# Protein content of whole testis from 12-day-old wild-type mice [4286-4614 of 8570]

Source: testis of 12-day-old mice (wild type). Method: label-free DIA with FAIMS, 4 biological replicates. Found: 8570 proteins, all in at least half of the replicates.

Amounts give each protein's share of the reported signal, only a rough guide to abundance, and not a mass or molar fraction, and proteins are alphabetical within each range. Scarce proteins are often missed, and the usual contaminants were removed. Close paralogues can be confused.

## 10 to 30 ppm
Aars2; Acad10; Acot2; Acox3; Acp2; Acy3; Aff4; Afg3l1.
Agt; Alg10b; Angel2; Anln; Aplf; Arhgap29; Arhgap35; Arhgef18.
Atad2; Atg3; Atpaf2; Aup1; Babam2; Bag5; Bcar1; Bckdk.
Bcs1l; Bloc1s5; Bmp2k; Boll; Braf; Brcc3; Bsdc1; Bub1b.
C2cd5; Cactin; Cadps; Calcoco1; Carm1; Casq2; Cbll1; Cbr3.
Ccdc117; Ccdc86; Cd93; Cdk6; Cecr2; Cerk; Chdh; Chka.
Chn1; Clcn5; Cmss1; Col4a6; Commd3; Coq5; Cox16; Creld1.
Crocc; Cyp26b1; Cyth2; Daam2; Dcaf5; Dcaf8l; Ddx3y; Ddx59.
Depdc5; Derpc; Dgat1; Dhdh; Dis3l2; Dnajb12; Dock6; Dyrk1a.
Echdc2; Eeig1; Eif2d; Ell; Eml1; Epb41l5; Erbin; Eri1.
Exoc6b; Exog; Ext2; F10; Faah; Fam20b; Fam89b; Fbxl20.
Fbxo3; Fbxo7; Fbxw9; Fchsd2; Fdx2; Fignl1; Fkbp14; Flad1.
Fmnl2; Frmd8; Fyttd1; Gabarapl2; Galnt7; Gata4; Gbe1; Gigyf1.
Gm15080; Gmeb1; Gmeb2; Gna12; Gosr1; Gxylt1; H2-D1; Hacd2.
Hdac3; Hexb; Hira; Igbp1; Igf2bp3; Igkv1-135; Igkv13-84; Impa2.
Inpp4a; Inpp5a; Itpkb; Jak1; Kat6b; Katna1; Kdm3a; Kdm5b.
Kiaa0319l; Ldah; Lman2l; Lpcat2; Lrch1; Lrrfip2; Ltv1; M6pr.
Maco1; Man1a2; Map2k3; Map3k5; Map7d3; Mau2; Mbnl2; Mdk.
Med20; Mex3b; Mfsd10; Mgmt; Mief1; Mier3; Mindy1; Mms22l.
Morf4l2; Mphosph6; Mprip; Mrc2; Mrpl1; Mrpl16; Mrps6; Mtmr1.
Mtrf1l; Myo10; Naa38; Naa40; Nab1; Nabp1; Nars2; Ncald.
Ncapd3; Nckipsd; Ndc1; Neo1; Nfib; Nfix; Nme3; Npr2.
Nr5a1; Nrbp2; Nsmce2; Nsrp1; Nxf2; Ogfod3; Opa3; Orc2.
Orc4; Oxr1; Ig kappa chain V-III region PC 2880/PC 1229 (P01654); Pank3; Parl; Patz1; Pdzd11; Peg10.
Pex19; Pex6; Pgs1; Phc2; Phf23; Pias4; Piezo1; Pikfyve.
Pkd2; Plcd3; Plscr3; Pnpla6; Podxl2; Pogz; Pola2; Pole4.
Polr1f; Postn; Ppfibp2; Ppif; Ppp3r1; Prkd3; Prkrip1; Prps2.
Prxl2b; Psmd10; Ptk2b; Pttg1ip; Pum2; Pus1; Splicing factor C9orf78 homolog (Q3TQI7); UPF0690 protein C1orf52 homolog (Q9CWU4).
Rad1; Radx; Ralbp1; Ralgps2; Rap2b; Rbfox2; Rbm19; Rbm28.
Rbm33; Rbm44; Rdh14; Reck; Reep6; Rere; Rhob; Rmdn1.
Rnf34; Rpp25l; Rprd1b; Rps6ka2; Rptor; Rsl24d1; Rtf2; Rufy2.
Samd1; Scaf11; Sdhc; Serpind1; Sestd1; Sh2d4a; Slain2; Slc12a2.
Slc1a5; Slc25a25; Slc25a36; Slc25a51; Slc4a2; Smg6; Smpd2; Sos2.
Spice1; Ssbp2; Stard10; Stra6; Stx18; Stx7; Sult1a1; Synj2bp.
Tab1; Taco1; Tbc1d22a; Tbc1d5; Tcaf2; Tceal3; Tdrd7; Tdrd9.
Terf1; Terf2ip; Thap11; Tigar; Timm17b; Tmem201; Tmem209; Tmem258.
Tnik; Top3b; Trim24; Trip6; Trir; Trmt10c; Trrap; Tsc1.
Tsc22d2; Tti1; Uaca; Uap1; Ubac1; Unk; Upf3a; Uri1.
Uros; Usp15; Usp40; Vars2; Virma; Vwa1; Washc1; Wdr75.
Wdr81; Wfs1; Wtap; Xrn1; Ybx3; Zbtb20; Zc2hc1a; Zfand6.
Zfc3h1; Zftraf1; Zfyve1; Zmym1; Zmynd8; Znf593; Znf598; Znfx1.
Zswim8.